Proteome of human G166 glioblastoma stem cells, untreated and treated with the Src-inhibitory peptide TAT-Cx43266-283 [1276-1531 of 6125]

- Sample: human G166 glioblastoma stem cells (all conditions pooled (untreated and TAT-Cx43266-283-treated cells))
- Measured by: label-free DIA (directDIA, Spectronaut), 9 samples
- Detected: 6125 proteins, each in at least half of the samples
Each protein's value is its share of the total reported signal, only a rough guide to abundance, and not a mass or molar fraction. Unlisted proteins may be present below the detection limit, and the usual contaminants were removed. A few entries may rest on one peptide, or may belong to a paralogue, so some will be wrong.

rank,gene,description,amount (%)
1276,BID,BH3-interacting domain death agonist,0.013
1277,HSPA1A/HSPA1B,Heat shock 70 kDa protein 1A,0.013
1278,NHP2,H/ACA ribonucleoprotein complex subunit 2,0.013
1279,TACO1,Translational activator of cytochrome c oxidase 1,0.013
1280,FAM50A,Protein FAM50A,0.013
1281,NDUFB4,NADH dehydrogenase [ubiquinone] 1 beta subcomplex subunit 4,0.013
1282,ALDH1B1,"Aldehyde dehydrogenase X, mitochondrial",0.013
1283,CSNK1E,Casein kinase I isoform epsilon,0.013
1284,COASY,Bifunctional coenzyme A synthase,0.013
1285,CYB5R2,NADH-cytochrome b5 reductase 2,0.013
1286,CHPF,Chondroitin sulfate synthase 2,0.013
1287,SEC62,Translocation protein SEC62,0.013
1288,CD2BP2,CD2 antigen cytoplasmic tail-binding protein 2,0.013
1289,ACLY,ATP-citrate synthase,0.013
1290,MAP2K2,Dual specificity mitogen-activated protein kinase kinase 2,0.013
1291,LSM5,U6 snRNA-associated Sm-like protein LSm5,0.013
1292,SMARCA4,SWI/SNF-related matrix-associated actin-dependent regulator of chromatin subfamily A member 4,0.013
1293,SCAMP3,Secretory carrier-associated membrane protein 3,0.013
1294,FAM120A,Constitutive coactivator of PPAR-gamma-like protein 1,0.013
1295,KPNA1,Importin subunit alpha-5,0.013
1296,NDUFA5,NADH dehydrogenase [ubiquinone] 1 alpha subcomplex subunit 5,0.013
1297,METAP1,Methionine aminopeptidase 1,0.013
1298,MARCKSL1,MARCKS-related protein,0.013
1299,SCAMP4,Secretory carrier-associated membrane protein 4,0.013
1300,ARPP19,cAMP-regulated phosphoprotein 19,0.013
1301,ARHGEF2,Rho guanine nucleotide exchange factor 2,0.013
1302,MAT2A,S-adenosylmethionine synthase isoform type-2,0.013
1303,UBE2L3,Ubiquitin-conjugating enzyme E2 L3,0.013
1304,GRB2,Growth factor receptor-bound protein 2,0.013
1305,THY1,Thy-1 membrane glycoprotein,0.013
1306,TPP2,Tripeptidyl-peptidase 2,0.013
1307,ADIRF,Adipogenesis regulatory factor,0.013
1308,RPL21,Large ribosomal subunit protein eL21,0.013
1309,WASF2,Actin-binding protein WASF2,0.013
1310,ZPR1,Zinc finger protein ZPR1,0.013
1311,GGCT,Gamma-glutamylcyclotransferase,0.013
1312,UBR7,Putative E3 ubiquitin-protein ligase UBR7,0.013
1313,PPP4C,Serine/threonine-protein phosphatase 4 catalytic subunit,0.013
1314,INF2,Inverted formin-2,0.013
1315,DNAJB1,DnaJ homolog subfamily B member 1,0.013
1316,WDR18,WD repeat-containing protein 18,0.013
1317,ERLIN2,Erlin-2,0.013
1318,GTPBP6,Putative GTP-binding protein 6,0.013
1319,SYAP1,Synapse-associated protein 1,0.013
1320,KHDRBS3,"KH domain-containing, RNA-binding, signal transduction-associated protein 3",0.013
1321,NCAPH,Condensin complex subunit 2,0.012
1322,CCT7,T-complex protein 1 subunit eta,0.012
1323,SERPINB1,Leukocyte elastase inhibitor,0.012
1324,THOP1,Thimet oligopeptidase,0.012
1325,PAXX,Protein PAXX,0.012
1326,USP11,Ubiquitin carboxyl-terminal hydrolase 11,0.012
1327,LSM12,Protein LSM12,0.012
1328,APOL2,Apolipoprotein L2,0.012
1329,CHLSN,Protein cholesin,0.012
1330,PAK1IP1,p21-activated protein kinase-interacting protein 1,0.012
1331,PGM2,Phosphopentomutase,0.012
1332,DBT,"Lipoamide acyltransferase component of branched-chain alpha-keto acid dehydrogenase complex, mitochondrial",0.012
1333,ELMOD2,ELMO domain-containing protein 2,0.012
1334,SLC5A3,Sodium/myo-inositol cotransporter,0.012
1335,GDI2,Rab GDP dissociation inhibitor beta,0.012
1336,PEX5,Peroxisomal targeting signal 1 receptor,0.012
1337,LRCH1,Leucine-rich repeat and calponin homology domain-containing protein 1,0.012
1338,SLC25A20,Mitochondrial carnitine/acylcarnitine carrier protein,0.012
1339,PPID,Peptidyl-prolyl cis-trans isomerase D,0.012
1340,BLMH,Bleomycin hydrolase,0.012
1341,DUSP3,Dual specificity protein phosphatase 3,0.012
1342,PM20D2,Xaa-Arg dipeptidase,0.012
1343,ARGLU1,Arginine and glutamate-rich protein 1,0.012
1344,PGM2L1,"Glucose 1,6-bisphosphate synthase",0.012
1345,PBK,Lymphokine-activated killer T-cell-originated protein kinase,0.012
1346,AP1G1,AP-1 complex subunit gamma-1,0.012
1347,NPEPPS,Puromycin-sensitive aminopeptidase,0.012
1348,CTNNB1,Catenin beta-1,0.012
1349,RAB1B,Ras-related protein Rab-1B,0.012
1350,MAD2L1,Mitotic spindle assembly checkpoint protein MAD2A,0.012
1351,NDUFAB1,"Acyl carrier protein, mitochondrial",0.012
1352,PURA,Transcriptional activator protein Pur-alpha,0.012
1353,PPP1R14B,Protein phosphatase 1 regulatory subunit 14B,0.012
1354,PRPF40A,Pre-mRNA-processing factor 40 homolog A,0.012
1355,NUDT3,Diphosphoinositol polyphosphate phosphohydrolase 1,0.012
1356,SART1,U4/U6.U5 tri-snRNP-associated protein 1,0.012
1357,LSM4,U6 snRNA-associated Sm-like protein LSm4,0.012
1358,MAP1A,Microtubule-associated protein 1A,0.012
1359,PYCR2,Pyrroline-5-carboxylate reductase 2,0.012
1360,PDS5A,Sister chromatid cohesion protein PDS5 homolog A,0.012
1361,MALT1,Mucosa-associated lymphoid tissue lymphoma translocation protein 1,0.012
1362,PRPSAP1,Phosphoribosyl pyrophosphate synthase-associated protein 1,0.012
1363,GPAA1,GPI-anchor transamidase component GPAA1,0.012
1364,RFC1,Replication factor C subunit 1,0.012
1365,GLG1,Golgi apparatus protein 1,0.012
1366,CCDC22,Coiled-coil domain-containing protein 22,0.012
1367,SAMD9,Sterile alpha motif domain-containing protein 9,0.012
1368,SLK,STE20-like serine/threonine-protein kinase,0.012
1369,AASS,"Alpha-aminoadipic semialdehyde synthase, mitochondrial",0.012
1370,MPST,3-mercaptopyruvate sulfurtransferase,0.012
1371,NDUFS2,"NADH dehydrogenase [ubiquinone] iron-sulfur protein 2, mitochondrial",0.012
1372,NIBAN1,Protein Niban 1,0.012
1373,ATIC,Bifunctional purine biosynthesis protein ATIC,0.012
1374,RCN2,Reticulocalbin-2,0.012
1375,MRPL45,Large ribosomal subunit protein mL45,0.012
1376,NRDC,Nardilysin,0.012
1377,NECAP1,Adaptin ear-binding coat-associated protein 1,0.012
1378,HNRNPK,Heterogeneous nuclear ribonucleoprotein K,0.012
1379,DCTPP1,dCTP pyrophosphatase 1,0.012
1380,VPS4A,Vacuolar protein sorting-associated protein 4A,0.012
1381,LAMC1,Laminin subunit gamma-1,0.012
1382,CGGBP1,CGG triplet repeat-binding protein 1,0.012
1383,OSGEP,tRNA N6-adenosine threonylcarbamoyltransferase,0.012
1384,TBL2,Transducin beta-like protein 2,0.012
1385,CZIB,CXXC motif containing zinc binding protein,0.012
1386,TIPRL,TIP41-like protein,0.012
1387,EIF4A2,Eukaryotic initiation factor 4A-II,0.012
1388,NEK9,Serine/threonine-protein kinase Nek9,0.012
1389,ETF1,Eukaryotic peptide chain release factor subunit 1,0.012
1390,TBCB,Tubulin-folding cofactor B,0.012
1391,UBE2T,Ubiquitin-conjugating enzyme E2 T,0.012
1392,IFI35,Interferon-induced 35 kDa protein,0.012
1393,ACOT8,Acyl-coenzyme A thioesterase 8,0.012
1394,KPNA3,Importin subunit alpha-4,0.012
1395,DDX47,Probable ATP-dependent RNA helicase DDX47,0.012
1396,IPO4,Importin-4,0.012
1397,SKIC2,Superkiller complex protein 2,0.012
1398,PSMD10,26S proteasome non-ATPase regulatory subunit 10,0.012
1399,HAGH,"Hydroxyacylglutathione hydrolase, mitochondrial",0.012
1400,DNASE2,Deoxyribonuclease-2-alpha,0.012
1401,KNTC1,Kinetochore-associated protein 1,0.012
1402,CCDC150,Coiled-coil domain-containing protein 150,0.011
1403,MAN2A1,Alpha-mannosidase 2,0.011
1404,BUD31,Protein BUD31 homolog,0.011
1405,NFIB,Nuclear factor 1 B-type,0.011
1406,ACIN1,Apoptotic chromatin condensation inducer in the nucleus,0.011
1407,TOR1A,Torsin-1A,0.011
1408,UGP2,UTP--glucose-1-phosphate uridylyltransferase,0.011
1409,DRAP1,Dr1-associated corepressor,0.011
1410,CMAS,N-acylneuraminate cytidylyltransferase,0.011
1411,PFDN5,Prefoldin subunit 5,0.011
1412,CHD4,Chromodomain-helicase-DNA-binding protein 4,0.011
1413,PXN,Paxillin,0.011
1414,AMPD2,AMP deaminase 2,0.011
1415,RBM12B,RNA-binding protein 12B,0.011
1416,TMEM14C,Transmembrane protein 14C,0.011
1417,GATAD2B,Transcriptional repressor p66-beta,0.011
1418,GAMT,Guanidinoacetate N-methyltransferase,0.011
1419,COA3,"Cytochrome c oxidase assembly factor 3 homolog, mitochondrial",0.011
1420,ZNF428,Zinc finger protein 428,0.011
1421,CDKN2AIP,CDKN2A-interacting protein,0.011
1422,FKBP8,Peptidyl-prolyl cis-trans isomerase FKBP8,0.011
1423,TBC1D5,TBC1 domain family member 5,0.011
1424,RTF1,RNA polymerase-associated protein RTF1 homolog,0.011
1425,INPP5F,Phosphatidylinositide phosphatase SAC2,0.011
1426,MIEN1,Migration and invasion enhancer 1,0.011
1427,TUBB3,Tubulin beta-3 chain,0.011
1428,HEBP2,Heme-binding protein 2,0.011
1429,TIMM8B,Mitochondrial import inner membrane translocase subunit Tim8 B,0.011
1430,NRM,Nurim,0.011
1431,ACP2,Lysosomal acid phosphatase,0.011
1432,PSMF1,Proteasome inhibitor PI31 subunit,0.011
1433,RBM3,RNA-binding protein 3,0.011
1434,PAICS,Bifunctional phosphoribosylaminoimidazole carboxylase/phosphoribosylaminoimidazole succinocarboxamide synthetase,0.011
1435,TRMT112,Multifunctional methyltransferase subunit TRM112-like protein,0.011
1436,HPCAL1,Hippocalcin-like protein 1,0.011
1437,CMBL,Carboxymethylenebutenolidase homolog,0.011
1438,UQCRQ,Cytochrome b-c1 complex subunit 8,0.011
1439,TUBB4A,Tubulin beta-4A chain,0.011
1440,MICOS10,MICOS complex subunit MIC10,0.011
1441,UMPS,Uridine 5'-monophosphate synthase,0.011
1442,ADO,2-aminoethanethiol dioxygenase,0.011
1443,YIF1A,Protein YIF1A,0.011
1444,PREB,Guanine nucleotide-exchange factor SEC12,0.011
1445,ABCF2,ATP-binding cassette sub-family F member 2,0.011
1446,HM13,Signal peptide peptidase,0.011
1447,SNW1,SNW domain-containing protein 1,0.011
1448,SORT1,Sortilin,0.011
1449,EIF3M,Eukaryotic translation initiation factor 3 subunit M,0.011
1450,WFS1,Wolframin,0.011
1451,SLC7A5,Large neutral amino acids transporter small subunit 1,0.011
1452,CAMK2D,Calcium/calmodulin-dependent protein kinase type II subunit delta,0.011
1453,TTC1,Tetratricopeptide repeat protein 1,0.011
1454,NDUFAF2,NADH dehydrogenase [ubiquinone] 1 alpha subcomplex assembly factor 2,0.011
1455,TAF15,TATA-binding protein-associated factor 2N,0.011
1456,NQO2,Ribosyldihydronicotinamide dehydrogenase [quinone],0.011
1457,NCKAP1,Nck-associated protein 1,0.011
1458,UBA3,NEDD8-activating enzyme E1 catalytic subunit,0.011
1459,RFC5,Replication factor C subunit 5,0.011
1460,CSTF1,Cleavage stimulation factor subunit 1,0.011
1461,CUL1,Cullin-1,0.011
1462,SF3B4,Splicing factor 3B subunit 4,0.011
1463,MRPS34,Small ribosomal subunit protein mS34,0.011
1464,NTPCR,Cancer-related nucleoside-triphosphatase,0.011
1465,BLOC1S2,Biogenesis of lysosome-related organelles complex 1 subunit 2,0.011
1466,TRIP6,Thyroid receptor-interacting protein 6,0.011
1467,NDUFAF3,NADH dehydrogenase [ubiquinone] 1 alpha subcomplex assembly factor 3,0.011
1468,G6PC3,Glucose-6-phosphatase 3,0.011
1469,HK2,Hexokinase-2,0.011
1470,CYRIB,CYFIP-related Rac1 interactor B,0.011
1471,GBA1,Lysosomal acid glucosylceramidase,0.011
1472,PDK3,"[Pyruvate dehydrogenase (acetyl-transferring)] kinase isozyme 3, mitochondrial",0.011
1473,NCAPD2,Condensin complex subunit 1,0.011
1474,GCLC,Glutamate--cysteine ligase catalytic subunit,0.011
1475,MRPS28,Small ribosomal subunit protein bS1m,0.011
1476,EMC6,ER membrane protein complex subunit 6,0.011
1477,CDIPT,CDP-diacylglycerol--inositol 3-phosphatidyltransferase,0.011
1478,TMX3,Protein disulfide-isomerase TMX3,0.011
1479,STARD3NL,STARD3 N-terminal-like protein,0.011
1480,RABEP1,Rab GTPase-binding effector protein 1,0.011
1481,MTHFD1L,"Monofunctional C1-tetrahydrofolate synthase, mitochondrial",0.011
1482,PC,"Pyruvate carboxylase, mitochondrial",0.011
1483,COX20,"Cytochrome c oxidase assembly protein COX20, mitochondrial",0.011
1484,AK4,"Adenylate kinase 4, mitochondrial",0.011
1485,SMAP1,Stromal membrane-associated protein 1,0.011
1486,DRG2,Developmentally-regulated GTP-binding protein 2,0.011
1487,SRXN1,Sulfiredoxin-1,0.011
1488,NUP62,Nuclear pore glycoprotein p62,0.011
1489,PA2G4,Proliferation-associated protein 2G4,0.011
1490,GMPPA,Mannose-1-phosphate guanylyltransferase regulatory subunit alpha,0.011
1491,GPI,Glucose-6-phosphate isomerase,0.011
1492,CIRBP,Cold-inducible RNA-binding protein,0.011
1493,PI4K2A,Phosphatidylinositol 4-kinase type 2-alpha,0.011
1494,SREK1,Splicing regulatory glutamine/lysine-rich protein 1,0.011
1495,PRXL2A,Peroxiredoxin-like 2A,0.011
1496,CD2AP,CD2-associated protein,0.011
1497,GLI3,Transcriptional activator GLI3,0.011
1498,MRPS9,Small ribosomal subunit protein uS9m,0.011
1499,MRPS2,Small ribosomal subunit protein uS2m,0.011
1500,KIFBP,KIF-binding protein,0.011
1501,MYO1B,Unconventional myosin-Ib,0.011
1502,GYS1,"Glycogen [starch] synthase, muscle",0.011
1503,FTL,Ferritin light chain,0.011
1504,AKR1B10,Aldo-keto reductase family 1 member B10,0.01
1505,SEC13,Protein SEC13 homolog,0.01
1506,FAM98A,Protein FAM98A,0.01
1507,CNTLN,Centlein,0.01
1508,GOT1,"Aspartate aminotransferase, cytoplasmic",0.01
1509,BPGM,Bisphosphoglycerate mutase,0.01
1510,CCDC47,PAT complex subunit CCDC47,0.01
1511,RTN4,Reticulon-4,0.01
1512,PHC2,Polyhomeotic-like protein 2,0.01
1513,SEC23B,Protein transport protein Sec23B,0.01
1514,ZMPSTE24,CAAX prenyl protease 1 homolog,0.01
1515,RANBP2,E3 SUMO-protein ligase RanBP2,0.01
1516,MARCHF5,E3 ubiquitin-protein ligase MARCHF5,0.01
1517,AVL9,Late secretory pathway protein AVL9 homolog,0.01
1518,AIG1,Androgen-induced gene 1 protein,0.01
1519,NDUFA6,NADH dehydrogenase [ubiquinone] 1 alpha subcomplex subunit 6,0.01
1520,GADD45B,Growth arrest and DNA damage-inducible protein GADD45 beta,0.01
1521,RBP1,Retinol-binding protein 1,0.01
1522,PLBD2,Putative phospholipase B-like 2,0.01
1523,CTDNEP1,CTD nuclear envelope phosphatase 1,0.01
1524,LYPLA2,Acyl-protein thioesterase 2,0.01
1525,ATP5F1E/ATP5F1EP2,"ATP synthase F(1) complex subunit epsilon, mitochondrial",0.01
1526,CHAF1B,Chromatin assembly factor 1 subunit B,0.01
1527,SCRN1,Secernin-1,0.01
1528,HLA-C,"HLA class I histocompatibility antigen, C alpha chain",0.01
1529,ABHD12,Lysophosphatidylserine lipase ABHD12,0.01
1530,ETFB,Electron transfer flavoprotein subunit beta,0.01
1531,GTF2F2,General transcription factor IIF subunit 2,0.01